## Gpam Glycerol-3-phosphate acyltransferase 1, mitochondrial, Mus musculus

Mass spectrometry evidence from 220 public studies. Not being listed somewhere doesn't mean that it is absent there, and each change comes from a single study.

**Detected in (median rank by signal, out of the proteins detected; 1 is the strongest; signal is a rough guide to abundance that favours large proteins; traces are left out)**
MIN6 cells — #1100 of 8300 (1 study)
adipose tissue — #1200 of 6500 (1 study)
cortical cultures (Mus musculus with Human alphaherpesvirus 1) — #990 of 4100 (1 study)
brown adipose tissue — #1100 of 4600 (9 studies, middle half 890 to 1300)
liver — #1200 of 5000 (80 studies, middle half 1000 to 1600)
hepatocytes — #1100 of 3900 (5 studies, 730 to 2500)
Ba/F3 cells — #1400 of 5700 (1 study)
cortical cultures — #1600 of 4200 (1 study)
gastric epithelial cells — #1600 of 4400 (1 study)
visceral adipose tissue — #2300 of 8700 (1 study)
cardiomyocytes — #1900 of 5800 (2 studies, 1400 to 2300)
thoracic aorta — #2200 of 7900 (1 study)
subcutaneous adipose tissue — #2400 of 8700 (1 study)
heart left ventricle — #1800 of 5000 (3 studies, 1100 to 2200)
triceps brachii muscle — #1200 of 2000 (1 study)
primary hepatocytes — #1900 of 4900 (2 studies, 1300 to 2600)
primary myoblasts — #2100 of 5000 (2 studies, 1300 to 2800)
tibialis anterior muscle — #1600 of 2800 (1 study)
heart infarct border zone — #1600 of 2900 (1 study)
gonadal adipose tissue — #2400 of 6400 (1 study)
gastrocnemius muscle — #2000 of 4300 (2 studies, 1700 to 2300)
right ventricle — #2100 of 4800 (2 studies, 1600 to 2700)
epididymal white adipose tissue — #2500 of 6700 (2 studies, 2400 to 2700)
quadriceps muscle — #2100 of 4700 (2 studies, 1900 to 2300)
heart — #2100 of 4500 (13 studies, middle half 1900 to 2500)
lymph node fibroblastic reticular cells — #1600 of 2800 (1 study)
soleus muscle — #2200 of 4900 (4 studies, 1700 to 2600)
kidney tubules — #2500 of 6100 (2 studies, 2300 to 2600)
back skin — #1900 of 3600 (1 study)
muscle stem cells — #2700 of 6900 (1 study)
retina — #2600 of 5900 (2 studies, 1700 to 3500)
gonadal white adipocytes — #3000 of 7600 (1 study)
left ventricle — #2500 of 4800 (3 studies, 1500 to 2600)
intestinal organoids — #2800 of 5300 (2 studies, 2700 to 2800)
mesangial cells — #2200 of 3500 (1 study)
sperm — #2500 of 4200 (1 study)
kidney — #3000 of 5900 (14 studies, middle half 2600 to 3200)
testis — #3700 of 8900 (2 studies, 2700 to 4700)
reprogrammed hepatocytes — #2400 of 3800 (1 study)
diaphragm — #3200 of 6100 (1 study)
Y1 cells — #2400 of 3400 (1 study)
hippocampus — #3500 of 7100 (2 studies, 1400 to 5600)
dorsal root ganglion — #4000 of 8800 (2 studies, 3800 to 4100)
colon epithelial cells — #3300 of 6200 (2 studies, 2200 to 4500)
subcutaneous white adipose tissue — #3400 of 6100 (3 studies, 2500 to 3800)
podocytes — #3300 of 5500 (2 studies, 1800 to 4800)
skeletal muscle — #3000 of 4600 (3 studies, 1900 to 3300)
somites — #3900 of 7500 (1 study)
anterior presomitic mesoderm — #4000 of 7500 (1 study)
colon — #4700 of 9400 (2 studies, 3600 to 5700)
astrocytes — #4000 of 6800 (2 studies, 3900 to 4000)
spinal cord stem cell cultures — #3400 of 4900 (1 study)
posterior presomitic mesoderm — #4200 of 7400 (1 study)
forebrain — #4300 of 7600 (1 study)
ovary — #4100 of 6900 (2 studies, 2700 to 5500)
hippocampal neurons — #4300 of 7300 (2 studies, 4200 to 4300)
glomeruli — #4900 of 9700 (1 study)
MH22a cells — #4000 of 6300 (1 study)
Hepa 1-6 cells — #4500 of 7800 (1 study)
C2C12 cells — #4400 of 7200 (1 study)
spermatogonia — #4400 of 7300 (1 study)
IMG microglial cells — #4700 of 8100 (1 study)
paw skin — #4300 of 6900 (2 studies, 4300 to 4400)
brain endothelial cells — #4500 of 7200 (1 study)
spinal cord macrophages — #4800 of 8400 (1 study)
NIH-3T3 cells — #4400 of 6800 (1 study)
pancreas — #4600 of 7400 (2 studies, 4200 to 5000)
embryo head — #4600 of 7400 (1 study)
stomach — #4700 of 7700 (3 studies, 3700 to 5500)
NSC-34 cells — #4300 of 6300 (1 study)
embryonic fibroblasts — #4900 of 7700 (5 studies, 4000 to 5400)
cortical astrocytes — #4500 of 6500 (1 study)
spermatocytes — #4900 of 7000 (1 study)
microglia — #5400 of 8500 (2 studies, 4500 to 6400)
brain — #5300 of 7800 (5 studies, 3700 to 6600)
lung — #5500 of 8200 (4 studies, 3800 to 5800)
BV-2 cells — #5500 of 8100 (1 study)
kidney glomerulus — #5700 of 8800 (1 study)
fibroblasts — #5500 of 7900 (1 study)

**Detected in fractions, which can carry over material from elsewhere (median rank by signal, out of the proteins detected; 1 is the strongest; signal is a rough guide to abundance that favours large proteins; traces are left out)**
brown adipose tissue, mitochondria — #290 of 1200 (3 studies, 140 to 940)
liver, mitochondria — #390 of 1500 (2 studies, 380 to 410)
heart, mitochondria — #640 of 3000 (1 study)
liver, cytoplasm — #960 of 6600 (1 study)
urinary bladder, integral membranes — #520 of 1800 (1 study)
liver, membranes — #610 of 2400 (1 study)
lung, integral membranes — #620 of 2200 (1 study)
heart, membranes — #1300 of 4900 (1 study)
liver, nuclear extract — #1700 of 6500 (1 study)

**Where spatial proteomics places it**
mitochondrion — liver, E14TG2a cells

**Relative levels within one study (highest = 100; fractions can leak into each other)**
podocytes 100, mesangial cells 57, glomerular endothelial cells 34
liver 100, kidney 42, brain 21
liver 100, kidney 33, brain 16
liver 100, gonadal adipose tissue 98, subcutaneous white adipose tissue 59, heart 49, down to brain 21
fractions of 4T1 cells: blebbisomes 100, 2800 g pellet 47, motile vesicles 21, large extracellular vesicles 16, down to small extracellular vesicles 3

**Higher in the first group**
Compound 27 Elovl1 inhibitor (7 days) vs vehicle, in membrane fraction of bone marrow cells from INR leukemic mice co-cultured with bone marrow endothelial cells: 2× (n=3)
CD3/CD28 activation for 24 h vs non-stimulated, empty vector, in primary CD4+ T cells from mice transduced with an empty vector: 1.8× (n=4)
CD3/CD28 activation for 48 h vs non-stimulated, empty vector, in primary CD4+ T cells from mice transduced with an empty vector: 2.5× (n=4)
CD3/CD28 stimulation for 48 h vs not stimulated, Foxk1 knockout, in CD8+ T cells from wild-type mice: 2× (n=4)
CYLD-deficient vs wild-type, day 4 of reprogramming, in mouse embryonic fibroblasts and early iPSC colonies during reprogramming with Yamanaka factors: 1.6× (n=3)
4 weeks high-fat diet then 4 weeks chow vs 8 weeks regular chow, in epididymal visceral white adipose tissue of mice: 7.8× (n=5)
intermittent time-restricted feeding vs ad libitum feeding, in wild type, in mitochondria isolated from hearts of mice: 7.9× (n=4)
4 weeks vs 1 week of age, in kidney of C57BL/6J mice: 1.8× (n=10)
DEN-induced tumor vs saline-treated liver, in mitochondria isolated from liver of adult C3H/HeJ mice: 1.6× (n=8)
DEN-induced tumor vs nontumor tissue of DEN-treated mice, in mitochondria isolated from liver of adult C3H/HeJ mice: 2× (n=9)
IMT vs vehicle, both on a chow diet, in liver tissue of adult male C57BL/6N mice on a chow diet: 1.6× (n=3)
IMT vs vehicle, both on a chow diet, in ultrapure mitochondria isolated from liver of adult male C57BL/6N mice on a chow diet: 1.7× (n=3)
4 weeks vs 1 week of age, in liver of C57BL/6J mice: 2.4× (n=10)
lanifibranor (30 mg/kg, 21 days) vs vehicle, in liver of female Lal-/- (lysosomal acid lipase-deficient) mice: 3.2× (n=4)
p62 T352A knock-in vs p62 wild type, both with hepatocyte Atg7 knockout, in cytoplasmic fraction of livers from 3-month-old C57BL/6 mice: 1.5×
cold (5 °C) vs thermoneutral (30 °C), 3 weeks, in subcutaneous white adipose tissue of male C57BL/6J mice: 4.8× (n=5)
high-fat diet in low responders vs control diet, in visceral white adipose tissue of adult male C57BL/6 mice: 1.6× (n=6)
5% protein vs 20% protein diet, both high-carbohydrate, wild type, in white adipose tissue of mice: 2.7× (n=4)

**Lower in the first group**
activated vs naive, in primary B cells from mouse lymph nodes: 2.4× (n=3)
4 weeks vs 1 week of age, in brain of C57BL/6J mice: 1.6× (n=9)
DSS colitis day 10 vs healthy, in decellularized extracellular matrix of colon from mice: 2.8× (n=5)
DSS colitis day 38 vs healthy, in decellularized extracellular matrix of colon from mice: 2.4× (n=5)
Usp30 knockout vs wild type, IL-2 maintained, in in vitro activated cytotoxic T lymphocytes from mouse, maintained in IL-2: 5.7× (n=4)
Usp30 knockout vs wild type, both restimulated with anti-CD3 for 4.5 h, in in vitro activated cytotoxic T lymphocytes from mouse, maintained in IL-2: 3.9× (n=4)
Usp30 knockout vs wild type, both restimulated with anti-CD3 for 4.5 h plus cycloheximide, in in vitro activated cytotoxic T lymphocytes from mouse, maintained in IL-2: 7.6× (n=4)
48 h of epiblast-like cell induction vs untreated, in mouse embryonic stem cells (E14TG2a) differentiated towards epiblast-like cells: 1.5× (n=4)
heterozygous Chchd10 mutant knock-in vs wild type, in heart tissue of mice: 1.8× (n=4)
6-AN/Cys@ZIF-8 (24 h) vs untreated, in mouse Hepa1-6 hepatoma cells: 2.3× (n=4)
LPS (6 h) vs untreated, in immortalized mouse macrophages (wild type): 2× (n=3)
LPS (6 h) vs untreated, in MARCKS knockout cells, in immortalized mouse macrophages with CRISPR MARCKS knockout: 2.9× (n=3)
unilateral ureteral obstruction vs sham operation, in kidney of adult mice: quantified only in Sham (n=5)
hepatocyte Tsc1 knockout with RagA GTP vs wild type, in livers of adult female mice after 24 h fasting: 1.5× (n=4)
hepatocyte-specific Atg7 knockout vs control, in cytoplasmic fraction of livers from 3-month-old C57BL/6 mice: 1.7×
p300/CBP double knockout (day 5) vs wild type, in tibialis anterior skeletal muscle of adult mice: 1.5× (n=3)
imiquimod with vehicle gel vs vehicle gel only, in back skin of adult mice: 1.5× (n=6)

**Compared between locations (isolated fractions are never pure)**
dorsal spinal cord vs dorsal root ganglia, in Mus musculus: 1.5× lower (n=6)
kidney vs brain, in Mus musculus: 2× higher (n=2)
kidney vs brain, in Mus musculus: 2.1× higher (n=2)
kidney vs liver, ZT4, in Mus musculus nuclear extract: 8.8× lower (n=3)
kidney vs liver, ZT7, in Mus musculus nuclear extract: 7.4× lower (n=3)
liver vs brain, in Mus musculus: 4.8× higher (n=2)
liver vs brain, in Mus musculus: 6.3× higher (n=2)
lung vs kidney, in Mus musculus: quantified only in kidney (n=3)
lung vs liver, ZT7, in Mus musculus nuclear extract: 5.8× lower (n=3)
podocytes vs endothelial cells, in Mus musculus: 2.9× higher (n=5)

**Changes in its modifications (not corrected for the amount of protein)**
S435 phosphorylation (Q61586): dexamethasone vs untreated, both insulin-stimulated, in mouse 3T3-L1 adipocytes differentiated in culture: 3.1× lower (n=4)
S435 phosphorylation (Q61586): TNF vs untreated, both insulin-stimulated, in mouse 3T3-L1 adipocytes differentiated in culture: 3.9× lower (n=4)
S435 phosphorylation (Q61586): antimycin A vs untreated, both insulin-stimulated, in mouse 3T3-L1 adipocytes differentiated in culture: 1.6× higher (n=4)
S435 phosphorylation (Q61586): dexamethasone vs untreated, both unstimulated, in mouse 3T3-L1 adipocytes differentiated in culture: 3.9× lower (n=4)
S435 phosphorylation (Q61586): TNF vs untreated, both unstimulated, in mouse 3T3-L1 adipocytes differentiated in culture: 5.9× lower (n=4)
S687 and/or S694 phosphorylation (Q61586): 450 mOsm/l medium vs 350 mOsm/l control, both at 37 °C, in quiescent primary lung fibroblasts from mice, grown to confluence in culture: 1.7× higher (n=2)